Plasmodium falciparum RNA-binding protein, putative (PF3D7_0823200)

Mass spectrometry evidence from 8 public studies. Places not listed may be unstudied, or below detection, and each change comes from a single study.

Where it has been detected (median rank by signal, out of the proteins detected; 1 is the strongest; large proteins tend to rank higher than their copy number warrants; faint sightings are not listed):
- gametocytes [no. 170 of 4300 (1 study)]
- asexual blood stage (Plasmodium falciparum with Homo sapiens) [no. 320 of 5900 (1 study)]
- cultured cells [no. 270 of 3500 (3 studies, 190 to 380)]
- cultured cells (Plasmodium falciparum with Homo sapiens) [no. 370 of 2500 (1 study)]
- stage V gametocytes [no. 880 of 2300 (1 study)]

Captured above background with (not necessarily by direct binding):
- Md1-TurboID with biotin vs untagged wild type [streptavidin pull-downs from Plasmodium falciparum NF54 gametocytes]: 2.1x (n=3)
- GEXP15-HA-GFP IP vs parental strain IP [anti-GFP immunoprecipitates from soluble extracts of Plasmodium falciparum 3D7 late trophozoites and schizonts]: 2.8x (n=3)